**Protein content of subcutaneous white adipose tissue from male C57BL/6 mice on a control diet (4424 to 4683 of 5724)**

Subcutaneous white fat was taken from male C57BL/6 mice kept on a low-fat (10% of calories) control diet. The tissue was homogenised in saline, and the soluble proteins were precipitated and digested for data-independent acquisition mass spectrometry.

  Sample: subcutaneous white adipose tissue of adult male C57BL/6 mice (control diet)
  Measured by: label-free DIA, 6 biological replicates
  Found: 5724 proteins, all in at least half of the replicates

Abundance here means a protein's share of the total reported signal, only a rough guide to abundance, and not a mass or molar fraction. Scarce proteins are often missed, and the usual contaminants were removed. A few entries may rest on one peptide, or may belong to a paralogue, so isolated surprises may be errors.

Pfdn5 (Prefoldin subunit 5) [Q9WU28]: 11 ppm; Znfx1 (NFX1-type zinc finger-containing protein 1) [Q8R151]: 11 ppm; Prpf38b (Pre-mRNA-splicing factor 38B) [Q80SY5]: 11 ppm; Syde1 (Rho GTPase-activating protein SYDE1) [Q9DBZ9]: 11 ppm; Smchd1 (Structural maintenance of chromosomes flexible hinge domain-containing protein 1) [Q6P5D8]: 11 ppm; Mrpl46 (Large ribosomal subunit protein mL46) [Q9EQI8]: 11 ppm; Prph (Peripherin) [P15331]: 11 ppm; Nat8l (N-acetylaspartate synthetase) [Q3UGX3]: 11 ppm; Unc45a (Protein unc-45 homolog A) [Q99KD5]: 11 ppm; Ralgapb (Ral GTPase-activating protein subunit beta) [Q8BQZ4]: 11 ppm; Sec14l1 (SEC14-like protein 1) [A8Y5H7]: 11 ppm; Ldlr (Low-density lipoprotein receptor) [P35951]: 11 ppm; Rasa3 (Ras GTPase-activating protein 3) [Q60790]: 11 ppm; Rnaset2a/Rnaset2b (Ribonuclease T2-A) [C0HKG5]: 11 ppm; Mars2 (Methionine--tRNA ligase, mitochondrial) [Q499X9]: 11 ppm; Nudt16l1 (Tudor-interacting repair regulator protein) [Q8VHN8]: 11 ppm; Gabarapl2 (Gamma-aminobutyric acid receptor-associated protein-like 2) [P60521]: 11 ppm; Th (Tyrosine 3-monooxygenase) [P24529]: 10 ppm; Wdr82 (WD repeat-containing protein 82) [Q8BFQ4]: 10 ppm; Angptl4 (Angiopoietin-related protein 4) [Q9Z1P8]: 10 ppm; Gid8 (Glucose-induced degradation protein 8 homolog) [Q9D7M1]: 10 ppm; Klc4 (Kinesin light chain 4) [Q9DBS5]: 10 ppm; Csnk2a2 (Casein kinase II subunit alpha') [O54833]: 10 ppm; Atg9a (Autophagy-related protein 9A) [Q68FE2]: 10 ppm; Skt (Sickle tail protein) [A2AQ25]: 10 ppm; Parvb (Beta-parvin) [Q9ES46]: 10 ppm; Supt6h (Transcription elongation factor SPT6) [Q62383]: 10 ppm.
Pdcl (Phosducin-like protein) [Q9DBX2]: 10 ppm; Armc6 (Armadillo repeat-containing protein 6) [Q8BNU0]: 10 ppm; Pla2g7 (Platelet-activating factor acetylhydrolase) [Q60963]: 10 ppm; Ddrgk1 (DDRGK domain-containing protein 1) [Q80WW9]: 10 ppm; Wdfy2 (WD repeat and FYVE domain-containing protein 2) [Q8BUB4]: 10 ppm; Arrb1 (Beta-arrestin-1) [Q8BWG8]: 10 ppm; Casp9 (Caspase-9) [Q8C3Q9]: 10 ppm; Cep170 (Centrosomal protein of 170 kDa) [Q6A065]: 10 ppm; Mios (GATOR2 complex protein MIOS) [Q8VE19]: 10 ppm; Pm20d1 (N-fatty-acyl-amino acid synthase/hydrolase PM20D1) [Q8C165]: 10 ppm; Stk11ip (Serine/threonine-protein kinase 11-interacting protein) [Q3TAA7]: 10 ppm; Ifnar2 (Interferon alpha/beta receptor 2) [O35664]: 10 ppm; Ctdnep1 (CTD nuclear envelope phosphatase 1) [Q3TP92]: 10 ppm; Cd37 (Leukocyte antigen CD37) [Q61470]: 10 ppm; Nck2 (Cytoplasmic protein NCK2) [O55033]: 10 ppm; Tax1bp1 (Tax1-binding protein 1 homolog) [Q3UKC1]: 10 ppm; Polr2i (DNA-directed RNA polymerase II subunit RPB9) [P60898]: 10 ppm; Tmem175 (Endosomal/lysosomal proton channel TMEM175) [Q9CXY1]: 10 ppm; Mcm3 (DNA replication licensing factor MCM3) [P25206]: 10 ppm; Agap3 (Arf-GAP with GTPase, ANK repeat and PH domain-containing protein 3) [Q8VHH5]: 10 ppm; Mycbp (c-Myc-binding protein) [Q9EQS3]: 10 ppm; RO60 (RNA-binding protein Ro60) [O08848]: 10 ppm; Slc4a7 (Sodium bicarbonate cotransporter 3) [Q8BTY2]: 10 ppm; Dph5 (Diphthine methyl ester synthase) [Q9CWQ0]: 10 ppm; Arglu1 (Arginine and glutamate-rich protein 1) [Q3UL36]: 10 ppm; Piezo1 (Piezo-type mechanosensitive ion channel component 1) [E2JF22]: 10 ppm; Tenm4 (Teneurin-4) [Q3UHK6]: 10 ppm.
Nudt14 (Uridine diphosphate glucose pyrophosphatase NUDT14) [Q9D142]: 10 ppm; Dr1 (Protein Dr1) [Q91WV0]: 10 ppm; Cep55 (Centrosomal protein of 55 kDa) [Q8BT07]: 10 ppm; Cc2d1a (Coiled-coil and C2 domain-containing protein 1A) [Q8K1A6]: 10 ppm; Zer1 (Protein zer-1 homolog) [Q80ZJ6]: 10 ppm; Eefsec (Selenocysteine-specific elongation factor) [Q9JHW4]: 10 ppm; Sptlc2 (Serine palmitoyltransferase 2) [P97363]: 10 ppm; Tmem45b (Transmembrane protein 45B) [Q8VCZ2]: 10 ppm; Tshr (Thyrotropin receptor) [P47750]: 10 ppm; Trmt5 (tRNA (guanine(37)-N(1))-methyltransferase) [Q9D0C4]: 10 ppm; Jmjd7 (Bifunctional peptidase and (3S)-lysyl hydroxylase Jmjd7) [P0C872]: 10 ppm; Dhrsx (Polyprenol dehydrogenase) [Q8VBZ0]: 10 ppm; Ppm1m (Protein phosphatase 1M) [Q8BU27]: 10 ppm; Aif1 (Allograft inflammatory factor 1) [O70200]: 10 ppm; Itfg1 (T-cell immunomodulatory protein) [Q99KW9]: 10 ppm; Ktn1 (Kinectin) [Q61595]: 10 ppm; Heatr3 (HEAT repeat-containing protein 3) [Q8BQM4]: 10 ppm; Scara3 (Scavenger receptor class A member 3) [Q8C850]: 10 ppm; Slc25a40 (Mitochondrial glutathione transporter SLC25A40) [Q8BGP6]: 10 ppm; Ly9 (T-lymphocyte surface antigen Ly-9) [Q01965]: 10 ppm; Ttc39b (Tetratricopeptide repeat protein 39B) [Q8BYY4]: 10 ppm; Arhgap30 (Rho GTPase-activating protein 30) [Q640N3]: 10 ppm; Rcbtb1 (RCC1 and BTB domain-containing protein 1) [Q6NXM2]: 10 ppm; Mff (Mitochondrial fission factor) [Q6PCP5]: 10 ppm; Nhlrc3 (NHL repeat-containing protein 3) [Q8CCH2]: 10 ppm; Nolc1 (Nucleolar and coiled-body phosphoprotein 1) [E9Q5C9]: 10 ppm; Eeig2 (EEIG family member 2) [Q8BQS4]: 10 ppm.
Smdt1 (Essential MCU regulator, mitochondrial) [Q9DB10]: 10 ppm; Vps50 (Syndetin) [Q8CI71]: 10 ppm; Gemin5 (Gem-associated protein 5) [Q8BX17]: 10 ppm; Dnaaf5 (Dynein axonemal assembly factor 5) [B9EJR8]: 10 ppm; Urgcp (Up-regulator of cell proliferation) [Q5NCI0]: 10 ppm; Xrn2 (5'-3' exoribonuclease 2) [Q9DBR1]: 10 ppm; Pcyox1l (Prenylcysteine oxidase 1-like) [Q8C7K6]: 10 ppm; Csnk1a1 (Casein kinase I isoform alpha) [Q8BK63]: 10 ppm; Nudt18 (8-oxo-dGDP phosphatase NUDT18) [Q3U2V3]: 10 ppm; Ankrd44 (Serine/threonine-protein phosphatase 6 regulatory ankyrin repeat subunit B) [B2RXR6]: 10 ppm; Ppp1r2 (Protein phosphatase inhibitor 2) [Q9DCL8]: 10 ppm; Rab27a (Ras-related protein Rab-27A) [Q9ERI2]: 10 ppm; Rftn1 (Raftlin) [Q6A0D4]: 10 ppm; Wwc2 (Protein WWC2) [Q6NXJ0]: 10 ppm; Dhx33 (ATP-dependent RNA helicase DHX33) [Q80VY9]: 10 ppm; Akap13 (A-kinase anchor protein 13) [E9Q394]: 10 ppm; Clec2d (C-type lectin domain family 2 member D) [Q91V08]: 9.9 ppm; Zranb2 (Zinc finger Ran-binding domain-containing protein 2) [Q9R020]: 9.9 ppm; Bcas3 (BCAS3 microtubule associated cell migration factor) [Q8CCN5]: 9.9 ppm; Akap1 (A-kinase anchor protein 1, mitochondrial) [O08715]: 9.9 ppm; Naa30 (N-alpha-acetyltransferase 30) [Q8CES0]: 9.9 ppm; Tlr3 (Toll-like receptor 3) [Q99MB1]: 9.9 ppm; Aup1 (Lipid droplet-regulating VLDL assembly factor AUP1) [P70295]: 9.9 ppm; Epm2aip1 (EPM2A-interacting protein 1) [Q8VEH5]: 9.9 ppm; Commd7 (COMM domain-containing protein 7) [Q8BG94]: 9.9 ppm; Ppil3 (Peptidyl-prolyl cis-trans isomerase-like 3) [Q9D6L8]: 9.9 ppm; Sympk (Symplekin) [Q80X82]: 9.9 ppm.
Nucks1 (Nuclear ubiquitous casein and cyclin-dependent kinase substrate 1) [Q80XU3]: 9.9 ppm; Lsm5 (U6 snRNA-associated Sm-like protein LSm5) [P62322]: 9.9 ppm; Phactr4 (Phosphatase and actin regulator 4) [Q501J7]: 9.9 ppm; Ubap2 (Ubiquitin-associated protein 2) [Q91VX2]: 9.9 ppm; Vcpip1 (Deubiquitinating protein VCPIP1) [Q8CDG3]: 9.9 ppm; Txn2 (Thioredoxin, mitochondrial) [P97493]: 9.9 ppm; Kcnab2 (Voltage-gated potassium channel subunit beta-2) [P62482]: 9.9 ppm; Dock10 (Dedicator of cytokinesis protein 10) [Q8BZN6]: 9.9 ppm; Cirbp (Cold-inducible RNA-binding protein) [P60824]: 9.9 ppm; Tmem70 (Transmembrane protein 70, mitochondrial) [Q921N7]: 9.8 ppm; Cnot9 (CCR4-NOT transcription complex subunit 9) [Q9JKY0]: 9.8 ppm; Man1a1 (Mannosyl-oligosaccharide 1,2-alpha-mannosidase IA) [P45700]: 9.8 ppm; Mrps17 (Small ribosomal subunit protein uS17m) [Q9CQE3]: 9.8 ppm; Baiap2 (BAR/IMD domain-containing adapter protein 2) [Q8BKX1]: 9.8 ppm; Gng10 (Guanine nucleotide-binding protein G(I)/G(S)/G(O) subunit gamma-10) [Q9CXP8]: 9.8 ppm; Get1 (Guided entry of tail-anchored proteins factor 1) [Q8K0D7]: 9.8 ppm; Rnf31 (E3 ubiquitin-protein ligase RNF31) [Q924T7]: 9.8 ppm; Pafah2 (Platelet-activating factor acetylhydrolase 2, cytoplasmic) [Q8VDG7]: 9.8 ppm; Lpcat1 (Lysophosphatidylcholine acyltransferase 1) [Q3TFD2]: 9.8 ppm; Eri3 (ERI1 exoribonuclease 3) [Q8C460]: 9.8 ppm; Man1a2 (Mannosyl-oligosaccharide 1,2-alpha-mannosidase IB) [P39098]: 9.8 ppm; Gtf2f1 (General transcription factor IIF subunit 1) [Q3THK3]: 9.8 ppm; Tmem177 (Transmembrane protein 177) [Q8BPE4]: 9.8 ppm; Fam3a (Protein FAM3A) [Q9D8T0]: 9.8 ppm; Hbs1l (HBS1-like protein) [Q69ZS7]: 9.8 ppm; Slc28a2 (Sodium/nucleoside cotransporter 2) [O88627]: 9.8 ppm; Rpl22l1 (Ribosomal protein eL22-like 1) [Q9D7S7]: 9.8 ppm.
Fblim1 (Filamin-binding LIM protein 1) [Q71FD7]: 9.7 ppm; Dennd2d (DENN domain-containing protein 2D) [Q91VV4]: 9.7 ppm; Hpd (4-hydroxyphenylpyruvate dioxygenase) [P49429]: 9.7 ppm; Rilpl1 (RILP-like protein 1) [Q9JJC6]: 9.7 ppm; Pigu (GPI-anchor transamidase component PIGU) [Q8K358]: 9.7 ppm; Nxn (Nucleoredoxin) [P97346]: 9.7 ppm; Mrps5 (Small ribosomal subunit protein uS5m) [Q99N87]: 9.7 ppm; Elp4 (Elongator complex protein 4) [Q9ER73]: 9.7 ppm; Cul4b (Cullin-4B) [A2A432]: 9.7 ppm; Dhx36 (ATP-dependent DNA/RNA helicase DHX36) [Q8VHK9]: 9.7 ppm; Pirb (Paired immunoglobulin-like receptor B) [P97484]: 9.7 ppm; Mocos (Molybdenum cofactor sulfurase) [Q14CH1]: 9.7 ppm; Topaz1 (Protein TOPAZ1) [E5FYH1]: 9.7 ppm; Tgoln1/Tgoln2 (Trans-Golgi network integral membrane protein 1) [Q62313]: 9.7 ppm; Mybbp1a (Myb-binding protein 1A) [Q7TPV4]: 9.6 ppm; Clip2 (CAP-Gly domain-containing linker protein 2) [Q9Z0H8]: 9.6 ppm; Gla (Alpha-galactosidase A) [P51569]: 9.6 ppm; Ptma (Prothymosin alpha) [P26350]: 9.6 ppm; Dock2 (Dedicator of cytokinesis protein 2) [Q8C3J5]: 9.6 ppm; Atp6v0a2 (V-type proton ATPase 116 kDa subunit a 2) [P15920]: 9.6 ppm; Gnb4 (Guanine nucleotide-binding protein subunit beta-4) [P29387]: 9.6 ppm; Ipo13 (Importin-13) [Q8K0C1]: 9.6 ppm; Pid1 (PTB-containing, cubilin and LRP1-interacting protein) [Q3UBG2]: 9.6 ppm; Sestd1 (SEC14 domain and spectrin repeat-containing protein 1) [Q80UK0]: 9.6 ppm; Trim67 (Tripartite motif-containing protein 67) [Q505D9]: 9.6 ppm; Rab3il1 (Guanine nucleotide exchange factor for Rab-3A) [Q8VDV3]: 9.5 ppm; Zc3h18 (Zinc finger CCCH domain-containing protein 18) [Q0P678]: 9.5 ppm.
Ccndbp1 (Cyclin-D1-binding protein 1) [Q3TVC7]: 9.5 ppm; Arhgap24 (Rho GTPase-activating protein 24) [Q8C4V1]: 9.5 ppm; Abcd1 (ATP-binding cassette sub-family D member 1) [P48410]: 9.5 ppm; Aif1l (Allograft inflammatory factor 1-like) [Q9EQX4]: 9.5 ppm; Gng11 (Guanine nucleotide-binding protein G(I)/G(S)/G(O) subunit gamma-11) [P61953]: 9.5 ppm; Cyp2d26 (Cytochrome P450 2D26) [Q8CIM7]: 9.5 ppm; Camlg (Guided entry of tail-anchored proteins factor CAMLG) [P49070]: 9.5 ppm; Tdrd7 (Tudor domain-containing protein 7) [Q8K1H1]: 9.5 ppm; Pitpnc1 (Cytoplasmic phosphatidylinositol transfer protein 1) [Q8K4R4]: 9.5 ppm; Svep1 (Sushi, von Willebrand factor type A, EGF and pentraxin domain-containing protein 1) [A2AVA0]: 9.5 ppm; Crmp1 (Dihydropyrimidinase-related protein 1) [P97427]: 9.5 ppm; Fxr1 (RNA-binding protein FXR1) [Q61584]: 9.5 ppm; Dmac1 (Distal membrane-arm assembly complex protein 1) [Q9CQ00]: 9.5 ppm; Mrpl2 (Large ribosomal subunit protein uL2m) [Q9D773]: 9.4 ppm; Mrpl44 (Large ribosomal subunit protein mL44) [Q9CY73]: 9.4 ppm; Mtss1 (Protein MTSS 1) [Q8R1S4]: 9.4 ppm; Xab2 (Pre-mRNA-splicing factor SYF1) [Q9DCD2]: 9.4 ppm; Ntpcr (Cancer-related nucleoside-triphosphatase homolog) [Q9CQA9]: 9.4 ppm; Fggy (FGGY carbohydrate kinase domain-containing protein) [A2AJL3]: 9.4 ppm; Iqsec1 (IQ motif and SEC7 domain-containing protein 1) [Q8R0S2]: 9.4 ppm; Golga3 (Golgin subfamily A member 3) [P55937]: 9.4 ppm; Ccl8 (C-C motif chemokine 8) [Q9Z121]: 9.4 ppm; Srpra (Signal recognition particle receptor subunit alpha) [Q9DBG7]: 9.4 ppm; Srpk2 (SRSF protein kinase 2) [O54781]: 9.4 ppm; Igsf6 (Immunoglobulin superfamily member 6) [P0C6B7]: 9.4 ppm; Srd5a3 (Polyprenal reductase) [Q9WUP4]: 9.4 ppm; Tsen34 (tRNA-splicing endonuclease subunit Sen34) [Q8BMZ5]: 9.4 ppm.
Nfia (Nuclear factor 1 A-type) [Q02780]: 9.4 ppm; Ltn1 (E3 ubiquitin-protein ligase listerin) [Q6A009]: 9.4 ppm; Pdcd2 (Programmed cell death protein 2) [P46718]: 9.4 ppm; Naa20 (N-alpha-acetyltransferase 20) [P61600]: 9.3 ppm; Micu1 (Calcium uptake protein 1, mitochondrial) [Q8VCX5]: 9.3 ppm; Mtmr6 (Phosphatidylinositol-3,5-bisphosphate 3-phosphatase MTMR6) [Q8VE11]: 9.3 ppm; Gdap2 (Ganglioside-induced differentiation-associated protein 2) [Q9DBL2]: 9.3 ppm; Taf10 (Transcription initiation factor TFIID subunit 10) [Q8K0H5]: 9.3 ppm; Shoc2 (Leucine-rich repeat protein SHOC-2) [O88520]: 9.3 ppm; Parp10 (Protein mono-ADP-ribosyltransferase PARP10) [Q8CIE4]: 9.3 ppm; Foxk1 (Forkhead box protein K1) [P42128]: 9.3 ppm; Cyp4f14 (Leukotriene-B4 omega-hydroxylase 3) [Q9EP75]: 9.3 ppm; Nckipsd (NCK-interacting protein with SH3 domain) [Q9ESJ4]: 9.3 ppm; Mon1a (Vacuolar fusion protein MON1 homolog A) [Q6PDG8]: 9.3 ppm; Gtpbp6 (Putative GTP-binding protein 6) [Q3U6U5]: 9.3 ppm; Inpp5b (Type II inositol 1,4,5-trisphosphate 5-phosphatase) [Q8K337]: 9.3 ppm; Fap (Prolyl endopeptidase FAP) [P97321]: 9.2 ppm; Becn1 (Beclin-1) [O88597]: 9.2 ppm; Lage3 (EKC/KEOPS complex subunit Lage3) [Q9CR70]: 9.2 ppm; Gca (Grancalcin) [Q8VC88]: 9.2 ppm; Themis2 (Protein THEMIS2) [Q91YX0]: 9.2 ppm; Mipep (Mitochondrial intermediate peptidase) [A6H611]: 9.2 ppm; F8a1 (40-kDa huntingtin-associated protein) [Q00558]: 9.2 ppm; Nmt2 (Glycylpeptide N-tetradecanoyltransferase 2) [O70311]: 9.2 ppm; Myo1b (Unconventional myosin-Ib) [P46735]: 9.2 ppm; Stx2 (Syntaxin-2) [Q00262]: 9.2 ppm; Smap (Small acidic protein) [Q9R0P4]: 9.2 ppm.
Ndc1 (Nucleoporin NDC1) [Q8VCB1]: 9.2 ppm; P01819 (Ig heavy chain V region MOPC 141): 9.2 ppm; Abhd3 (Phospholipase ABHD3) [Q91ZH7]: 9.2 ppm; Slc44a3 (Choline transporter-like protein 3) [Q921V7]: 9.2 ppm; Pum2 (Pumilio homolog 2) [Q80U58]: 9.2 ppm; Cnnm3 (Metal transporter CNNM3) [Q32NY4]: 9.2 ppm; Wdr41 (WD repeat-containing protein 41) [Q3UDP0]: 9.1 ppm; Serpine1 (Plasminogen activator inhibitor 1) [P22777]: 9.1 ppm; Mxra7 (Matrix-remodeling-associated protein 7) [Q9CZH7]: 9.1 ppm; Pus7 (Pseudouridylate synthase 7 homolog) [Q91VU7]: 9.1 ppm; Spart (Spartin) [Q8R1X6]: 9.1 ppm; Sowahc (Ankyrin repeat domain-containing protein SOWAHC) [Q8C0J6]: 9.1 ppm; Kif1b (Kinesin-like protein KIF1B) [Q60575]: 9.1 ppm; Mta3 (Metastasis-associated protein MTA3) [Q924K8]: 9.1 ppm; Ankle2 (Ankyrin repeat and LEM domain-containing protein 2) [Q6P1H6]: 9.1 ppm; Sec11c (Signal peptidase complex catalytic subunit SEC11C) [Q9D8V7]: 9.1 ppm; Naa35 (N-alpha-acetyltransferase 35, NatC auxiliary subunit) [Q6PHQ8]: 9.1 ppm; Cdc42bpa (Serine/threonine-protein kinase MRCK alpha) [Q3UU96]: 9.1 ppm; Smug1 (Single-strand selective monofunctional uracil DNA glycosylase) [Q6P5C5]: 9.1 ppm; Exoc6b (Exocyst complex component 6B) [A6H5Z3]: 9.1 ppm; Inpp5d (Phosphatidylinositol 3,4,5-trisphosphate 5-phosphatase 1) [Q9ES52]: 9.1 ppm; Leo1 (RNA polymerase-associated protein LEO1) [Q5XJE5]: 9.1 ppm; Focad (Focadhesin) [A2AKG8]: 9.1 ppm; Tspan31 (Tetraspanin-31) [Q9CQ88]: 9.1 ppm; Pds5a (Sister chromatid cohesion protein PDS5 homolog A) [Q6A026]: 9.1 ppm; Mrps18a (Large ribosomal subunit protein mL66) [Q99N85]: 9.1 ppm; Pyroxd1 (Pyridine nucleotide-disulfide oxidoreductase domain-containing protein 1) [Q3TMV7]: 9.1 ppm.
Hsbp1 (Heat shock factor-binding protein 1) [Q9CQZ1]: 9.1 ppm; Lrrc8a (Volume-regulated anion channel subunit LRRC8A) [Q80WG5]: 9.1 ppm; Synpo2 (Synaptopodin-2) [Q91YE8]: 9.1 ppm; Trip6 (Thyroid receptor-interacting protein 6) [Q9Z1Y4]: 9 ppm; Nup58 (Nucleoporin p58/p45) [Q8R332]: 9 ppm; G6pc3 (Glucose-6-phosphatase 3) [Q6NSQ9]: 9 ppm; Map3k6 (Mitogen-activated protein kinase kinase kinase 6) [Q9WTR2]: 9 ppm; Paqr4 (Progestin and adipoQ receptor family member 4) [Q9JJE4]: 9 ppm; Nagpa (N-acetylglucosamine-1-phosphodiester alpha-N-acetylglucosaminidase) [Q8BJ48]: 9 ppm; Xrcc5 (X-ray repair cross-complementing protein 5) [P27641]: 9 ppm; Fbxo21 (F-box only protein 21) [Q8VDH1]: 9 ppm; Nova1 (RNA-binding protein Nova-1) [Q9JKN6]: 9 ppm; Coa6 (Cytochrome c oxidase assembly factor 6 homolog) [Q8BGD8]: 9 ppm; Cdkn2aip (CDKN2A-interacting protein) [Q8BI72]: 9 ppm; Dtnbp1 (Dysbindin) [Q91WZ8]: 9 ppm; Cobll1 (Cordon-bleu protein-like 1) [Q3UMF0]: 9 ppm; Pex11b (Peroxisomal membrane protein 11B) [Q9Z210]: 9 ppm.